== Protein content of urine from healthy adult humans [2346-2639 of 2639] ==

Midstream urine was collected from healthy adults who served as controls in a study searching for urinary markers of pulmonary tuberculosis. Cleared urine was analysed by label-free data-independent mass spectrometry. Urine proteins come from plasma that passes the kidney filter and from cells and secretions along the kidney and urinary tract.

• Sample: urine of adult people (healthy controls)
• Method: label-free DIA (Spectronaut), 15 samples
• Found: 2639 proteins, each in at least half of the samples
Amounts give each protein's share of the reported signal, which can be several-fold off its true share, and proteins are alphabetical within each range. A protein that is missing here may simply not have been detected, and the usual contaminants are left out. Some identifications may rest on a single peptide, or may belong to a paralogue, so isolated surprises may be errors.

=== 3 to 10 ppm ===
id	protein name
A0A384NYH9	Alpha-mannosidase
A0A5C2FUZ4	IGL c848_light_IGLV2-23_IGLJ3
A0A5C2FVD4	IGL c742_light_IGLV2-23_IGLJ3
A0A5C2FXT9	IGL c435_light_IGKV1D-39_IGKJ1
A0A5C2FZR6	IGL c767_light_IGKV2D-28_IGKJ3
A0A5C2G145	IGL c2694_light_IGKV3-20_IGKJ5
A0A5C2G1H3	IGL c1317_light_IGKV1-5_IGKJ1
A0A5C2G1S9	IGL c3248_light_IGKV3-20_IGKJ3
A0A5C2G2X3	IGL c1767_light_IGKV3-20_IGKJ3
A0A5C2G499	IGL c4121_light_IGKV4-1_IGKJ5
A0A5C2G5A4	IGH c169_heavy__IGHV3-33_IGHD6-19_IGHJ6
A0A5C2G662	IGH c466_heavy__IGHV3-20_IGHD7-27_IGHJ2
A0A5C2GA37	IGL c252_light_IGKV4-1_IGKJ2
A0A5C2GAD9	IGH + IGL c172_light_IGLV2-11_IGLJ1
A0A5C2GBA4	IGH + IGL c365_light_IGKV3-11_IGKJ5
A0A5C2GBV1	IGH + IGL c118_light_IGLV1-47_IGLJ3
A0A5C2GD57	IGH + IGL c628_light_IGLV2-14_IGLJ1
A0A5C2GDK5	IGH + IGL c180_light_IGKV3-15_IGKJ3
A0A5C2GF92	IG c849_heavy_IGHV3-21_IGHD3-9_IGHJ5
A0A5C2GGD3	IGH + IGL c231_light_IGKV1D-33_IGKJ4
A0A5C2GGM8	IGL c589_light_IGKV3-20_IGKJ4
A0A5C2GHD1	IG c462_light_IGKV1D-39_IGKJ2
A0A5C2GJL5	IG c1251_light_IGKV1-5_IGKJ1
A0A5C2GKF0	IG c306_light_IGLV2-23_IGLJ2
A0A5C2GSN3	IG c411_light_IGKV3-20_IGKJ1
A0A5C2GST6	IG c1754_heavy_IGHV5-51_IGHD3-3_IGHJ6
A0A5C2GTG9	IG c23_light_IGKV3-11_IGKJ3
A0A5C2GU73	IG c857_light_IGLV3-21_IGLJ2
A0A5C2GUN9	IG c1141_light_IGKV1-16_IGKJ4
A0A5C2GUY0	IG c1241_light_IGKV2D-30_IGKJ2
A0A5C2GVL7	IG c1521_heavy_IGHV5-51_IGHD2-21_IGHJ4
A0A5C2GW00	IG c1033_light_IGKV4-1_IGKJ2
A0A5C2GZ41	IG c1040_light_IGKV1-9_IGKJ3
A0A5C2H2K5	IG c1206_light_IGKV3-15_IGKJ4
A0A5C2H3A1	IG c1476_light_IGLV2-8_IGLJ1
A0A7S5C243	IGH c2229_heavy_IGHV3-7_IGHD2-21_IGHJ4
ACAT2	Acetyl-CoA acetyltransferase, cytosolic
ADAM10	Disintegrin and metalloproteinase domain-containing protein 10
ADAMTS16	A disintegrin and metalloproteinase with thrombospondin motifs 16
ADAMTS5	A disintegrin and metalloproteinase with thrombospondin motifs 5
AFG1L	AFG1-like ATPase
AGER	Advanced glycosylation end product-specific receptor
AKAP12	A-kinase anchor protein 12
ANGPTL1	Angiopoietin-related protein 1
APMAP	Adipocyte plasma membrane-associated protein
ARL8B	ADP-ribosylation factor-like protein 8B
ARPC5L	Actin-related protein 2/3 complex subunit 5-like protein
B2RBS8	cDNA, FLJ95666, highly similar to Homo sapiens albumin (ALB), mRNA
B4DDH1	cDNA FLJ53503, highly similar to Plasma serine protease inhibitor
B4DL32	cDNA FLJ59922, highly similar to Keratin, type II cytoskeletal 5
BAG3	BAG family molecular chaperone regulator 3
BAIAP2	BAR/IMD domain-containing adapter protein 2
C2	Complement C2
C8G	Complement component C8 gamma chain
CA9	Carbonic anhydrase 9
CDH22	Cadherin-22
CHP1	Calcineurin B homologous protein 1
CNDP1	Beta-Ala-His dipeptidase
CPNE1	Copine-1
CRK	Adapter molecule crk
DNAAF10	Dynein axonemal assembly factor 10
ECM2	Extracellular matrix protein 2
EEF1B2	Elongation factor 1-beta
ENSA	Alpha-endosulfine
ERH	Enhancer of rudimentary homolog
ERVMER34-1	Endogenous retroviral envelope protein HEMO
EXTL2	Exostosin-like 2
GDPD3	Lysophospholipase D GDPD3
GNA13	Guanine nucleotide-binding protein subunit alpha-13
GNAI3	Guanine nucleotide-binding protein G(i) subunit alpha-3
GPC6	Glypican-6
GRB2	Growth factor receptor-bound protein 2
H1-0	Histone H1.0
HEBP1	Heme-binding protein 1
HGD	Homogentisate 1,2-dioxygenase
HJV	Hemojuvelin
HNRNPK	Heterogeneous nuclear ribonucleoprotein K
HNRNPU	Heterogeneous nuclear ribonucleoprotein U
HS6ST2	Heparan-sulfate 6-O-sulfotransferase 2
HSPA4	Heat shock 70 kDa protein 4
HSPA9	Stress-70 protein, mitochondrial
IL18	Interleukin-18
JMJD8	JmjC domain-containing protein 8
LAMA2	Laminin subunit alpha-2
LGALS9	Galectin-9
MAN2A2	Alpha-mannosidase 2x
MAT2A	S-adenosylmethionine synthase isoform type-2
MESD	LRP chaperone MESD
MLEC	Malectin
MMP2	72 kDa type IV collagenase
MYH7	Myosin-7
NAP1L4	Nucleosome assembly protein 1-like 4, isoform CRA_b
PCDH17	Protocadherin-17
PCDH19	Protocadherin-19
PCDH7	Protocadherin-7
PCDHA12	Protocadherin alpha-12
PCDHB5	Protocadherin beta-5
PDIA4	Protein disulfide-isomerase A4
PDZK1IP1	PDZK1-interacting protein 1
PGC	Gastricsin
PIANP	PILR alpha-associated neural protein
PRADC1	Protease-associated domain-containing protein 1
PRDX3	Thioredoxin-dependent peroxide reductase, mitochondrial
PSMA1	Proteasome subunit alpha type-1
PSMA3	Proteasome subunit alpha type-3
PSMB2	Proteasome subunit beta type-2
PTER	N-acetyltaurine hydrolase
Q59EF6	Calpain-2 catalytic subunit
RAB8B	Ras-related protein Rab-8B
RACK1	Small ribosomal subunit protein RACK1
RAN	GTP-binding nuclear protein Ran
RANBP1	Ran-specific GTPase-activating protein
RAP2B	Ras-related protein Rap-2b
RPS7	Small ribosomal subunit protein eS7
RRAS2	Ras-related protein R-Ras2
RTN4R	Reticulon-4 receptor
SAA1	Serum amyloid A-1 protein
SAMM50	Sorting and assembly machinery component 50 homolog
SCN2B	Sodium channel regulatory subunit beta-2
SDCBP2	Syntenin-2
SERPINA10	Protein Z-dependent protease inhibitor
SLC23A1	Solute carrier family 23 member 1
SLC25A3	Solute carrier family 25 member 3
SLC2A2	Solute carrier family 2, facilitated glucose transporter member 2
SLC39A5	Zinc transporter ZIP5
SLITRK5	SLIT and NTRK-like protein 5
SMS	Spermine synthase
SNAP29	Synaptosomal-associated protein 29
SNX18	Sorting nexin-18
STAB1	Stabilin-1
STX7	Syntaxin-7
TAPT1	Transmembrane anterior posterior transformation protein 1 homolog
TCTN3	Tectonic-3
TKT	Transketolase
TM7SF3	Transmembrane 7 superfamily member 3
TMED7	Transmembrane emp24 domain-containing protein 7
tre	Oncogene
UCHL1	Ubiquitin carboxyl-terminal hydrolase isozyme L1
VPS37B	Vacuolar protein sorting-associated protein 37B
VSTM1	V-set and transmembrane domain-containing protein 1
VWA7	von Willebrand factor A domain-containing protein 7
YBX1	Y-box-binding protein 1
YES1	Tyrosine-protein kinase Yes
ZNF638	Zinc finger protein 638

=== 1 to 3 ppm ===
gene or accession	description
A0A5C2FUJ1	IGL c668_light_IGKV3-20_IGKJ1
A0A5C2FVJ7	IGL c1078_light_IGKV1D-17_IGKJ1
A0A5C2FVJ8	IGL c196_light_IGLV2-11_IGLJ3
A0A5C2FYB3	IGL c2018_light_IGKV3-11_IGKJ4
A0A5C2G003	IGL c867_light_IGKV3-20_IGKJ2
A0A5C2G1B7	IGL c2246_light_IGKV3-11_IGKJ1
A0A5C2G1P4	IGL c2470_light_IGLV1-47_IGLJ3
A0A5C2G1T6	IGL c2874_light_IGKV3-15_IGKJ2
A0A5C2G3H4	IGL c3831_light_IGLV1-44_IGLJ3
A0A5C2G462	IGL c4088_light_IGKV1-39_IGKJ4
A0A5C2G4I3	IGL c2397_light_IGKV3-15_IGKJ1
A0A5C2G6B6	IGH c217_heavy__IGHV3-33_IGHD6-19_IGHJ4
A0A5C2G792	IGL c2313_light_IGKV3-15_IGKJ2
A0A5C2G7Z2	IGL c598_light_IGLV1-44_IGLJ3
A0A5C2G9T5	IGL c585_light_IGKV3D-15_IGKJ2
A0A5C2GAB7	IGH + IGL c62_heavy_IGHV3-7_IGHD3-22_IGHJ5
A0A5C2GBB8	IGH + IGL c8_heavy_IGHV1-2_IGHD3-10_IGHJ6
A0A5C2GBV5	IGH + IGL c632_light_IGLV2-11_IGLJ1
A0A5C2GC97	IGH + IGL c213_light_IGKV3-15_IGKJ1
A0A5C2GF48	IG c1070_heavy_IGHV3-74_IGHD2-15_IGHJ2
A0A5C2GHF8	IGH + IGL c621_light_IGKV4-1_IGKJ1
A0A5C2GK07	IGH + IGL c347_light_IGKV1-39_IGKJ3
A0A5C2GKT6	IG c513_heavy_IGHV4-31_IGHD5-24_IGHJ2
A0A5C2GM68	IG c201_light_IGKV3-15_IGKJ2
A0A5C2GNC4	IG c742_light_IGKV1-5_IGKJ1
A0A5C2GTY0	IG c49_light_IGKV1D-13_IGKJ5
A0A5C2GUB8	IG c97_heavy_IGHV3-48_IGHD2-15_IGHJ5
A0A5C2GUQ1	IG c1255_light_IGLV2-11_IGLJ3
A0A5C2GV81	IG c1689_heavy_IGHV3-23_IGHD5-18_IGHJ4
A0A5C2GZJ0	IG c1200_light_IGKV1-16_IGKJ4
A0A5C2H0J1	IG c1458_light_IGKV2-30_IGKJ1
A0A7S5C3H4	IGH c3523_heavy_IGHV3-74_IGHD3-16_IGHJ4
ACO2	Aconitate hydratase, mitochondrial
AHNAK2	Protein AHNAK2
AIFM1	Apoptosis-inducing factor 1, mitochondrial
AJAP1	Adherens junction-associated protein 1
AK2	Adenylate kinase 2, mitochondrial
ANKLE2	Ankyrin repeat and LEM domain-containing protein 2
AOX1	Aldehyde oxidase
ARHGAP1	Rho GTPase-activating protein 1
ARHGEF10L	Rho guanine nucleotide exchange factor 10-like protein
ATP6V0A4	V-type proton ATPase 116 kDa subunit a 4
ATP6V0D1	V-type proton ATPase subunit d 1
ATP6V1B2	V-type proton ATPase subunit B, brain isoform
B3KRK8	Vimentin
BPIFA1	BPI fold-containing family A member 1
BPIFB1	BPI fold-containing family B member 1
BPNT1	3'(2'),5'-bisphosphate nucleotidase 1
CCT4	T-complex protein 1 subunit delta
CDC20B	Cell division cycle protein 20 homolog B
CHMP4A	Charged multivesicular body protein 4a
CLIC4	Chloride intracellular channel protein 4
CYRIB	CYFIP-related Rac1 interactor B
DDX39B	Spliceosome RNA helicase DDX39B
ECHS1	Enoyl Coenzyme A hydratase, short chain, 1, mitochondrial
EIF4G1	Eukaryotic translation initiation factor 4 gamma 1
ELOB	Elongin-B
EPS8L1	Epidermal growth factor receptor kinase substrate 8-like protein 1
FLJ00012	FLJ00012 protein
GALK1	Galactokinase
GATD1	Glutamine amidotransferase-like class 1 domain-containing protein 1
GK	Glycerol kinase
HAAO	3-hydroxyanthranilate 3,4-dioxygenase
HDGF	Hepatoma-derived growth factor
HMGB2	High mobility group protein B2
HNRNPD	Heterogeneous nuclear ribonucleoprotein D0
HPRT1	Hypoxanthine-guanine phosphoribosyltransferase
IDH2	Isocitrate dehydrogenase [NADP], mitochondrial
IL7R	Interleukin-7 receptor subunit alpha
IMPA1	Inositol monophosphatase 1
ITPA	Inosine triphosphate pyrophosphatase
LAMTOR1	Ragulator complex protein LAMTOR1
LEFTY2/LEFTY1	Left-right determination factor 2
LRRC57	Leucine-rich repeat-containing protein 57
MAPK1	Mitogen-activated protein kinase 1
MGAT1	Alpha-1,3-mannosyl-glycoprotein 2-beta-N-acetylglucosaminyltransferase
MSRA	Mitochondrial peptide methionine sulfoxide reductase
MUC6	Mucin 6
MYH14	Myosin-14
NAGK	N-acetyl-D-glucosamine kinase
NAPA	Alpha-soluble NSF attachment protein
NELL1	Protein kinase C-binding protein NELL1
NFASC	Neurofascin
OLA1	Obg-like ATPase 1
P2RX4	P2X purinoceptor 4
PAFAH1B3	Platelet-activating factor acetylhydrolase IB subunit alpha1
PCDHA10	Protocadherin alpha-10
PCDHA3	Protocadherin alpha-3
PLA2G4D	Cytosolic phospholipase A2 delta
PLBD1	Phospholipase B-like 1
PSPH	Phosphoserine phosphatase
PXDN	Peroxidasin homolog
Q5M8T4	cDNA FLJ34961 fis, clone NTONG2003839, highly similar to CONNECTIVE TISSUE GROWTH FACTOR
RAB5B	Ras-related protein Rab-5B
RAD23A	UV excision repair protein RAD23 homolog A
RENBP	N-acylglucosamine 2-epimerase
RHOG	Rho-related GTP-binding protein RhoG
RNF128	E3 ubiquitin-protein ligase RNF128
RPS18	Small ribosomal subunit protein uS13
SAA4	Serum amyloid A-4 protein
SARG	Specifically androgen-regulated gene protein
SCIN	Scinderin
SEMG2	Semenogelin-2
SLC22A2	Solute carrier family 22 member 2
SLC22A6	Solute carrier family 22 member 6
SLC4A1	Band 3 anion transport protein
SNCG	Gamma-synuclein
SNRPD3	Small nuclear ribonucleoprotein Sm D3
SPAG9	C-Jun-amino-terminal kinase-interacting protein 4
SSR1	Translocon-associated protein subunit alpha
STMN1	Stathmin
STXBP2	Syntaxin-binding protein 2
TFF1	Trefoil factor 1
TINAGL1	Tubulointerstitial nephritis antigen-like
TMEM192	Transmembrane protein 192
UBE2V2	Ubiquitin-conjugating enzyme E2 variant 2
UBTD2/UBTD1	Ubiquitin domain-containing protein 2
UEVLD	Ubiquitin-conjugating enzyme E2 variant 3
UGP2	UTP--glucose-1-phosphate uridylyltransferase
ULBP3	UL16-binding protein 3
USP5	Ubiquitin carboxyl-terminal hydrolase 5
WASHC4	WASH complex subunit 4
YARS1	Tyrosine--tRNA ligase, cytoplasmic

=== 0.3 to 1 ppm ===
gene or accession	protein
A0A5C2FUV7	IGL c659_light_IGKV3-20_IGKJ4
A0A5C2FVQ4	IGL c1148_light_IGLV3-21_IGLJ2
A0A5C2FVT6	IGL c1039_light_IGKV1-6_IGKJ2
A0A5C2FXQ9	IGL c1719_light_IGKV1-27_IGKJ2
A0A5C2FZF6	IGL c2279_light_IGLV2-14_IGLJ3
A0A5C2G8M5	IGL c166_light_IGKV3-20_IGKJ3
A0A5C2GA45	IGL c262_light_IGLV3-21_IGLJ3
A0A5C2GCZ8	IGH + IGL c568_light_IGKV3-20_IGKJ2
A0A5C2GDL8	IG c572_heavy_IGHV3-13_IGHD1-26_IGHJ6
A0A5C2GEI8	IGH c441_heavy__IGHV3-72_IGHD3-22_IGHJ4
A0A5C2GY47	IG c1537_heavy_IGHV3-48_IGHD1-26_IGHJ4
A0A5C2GYJ2	IG c800_light_IGKV3-20_IGKJ4
B3GNT9	UDP-GlcNAc:betaGal beta-1,3-N-acetylglucosaminyltransferase 9
BCR/ABL	BCR/ABL e8a2 fusion protein
COPB2	Coatomer subunit beta'
ERAP1	Endoplasmic reticulum aminopeptidase 1
FBXO40	F-box only protein 40
HSPA2	Heat shock-related 70 kDa protein 2
MYO1C	Unconventional myosin-Ic
NPM1	Nucleophosmin
Q9P0L7	Bruton's tyrosine kinase
SLC1A5	Neutral amino acid transporter B(0)
SPARC	Secreted protein acidic and cysteine rich

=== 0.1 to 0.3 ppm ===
gene or accession	protein
A0A5C2G2J4	IGL c563_light_IGLV2-14_IGLJ2
A0A5C2G2S9	IGL c2900_light_IGKV3-11_IGKJ4
MYO1G	Unconventional myosin-Ig

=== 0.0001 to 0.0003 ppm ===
gene or accession	protein
B4DPR2	cDNA FLJ50830, highly similar to Serum albumin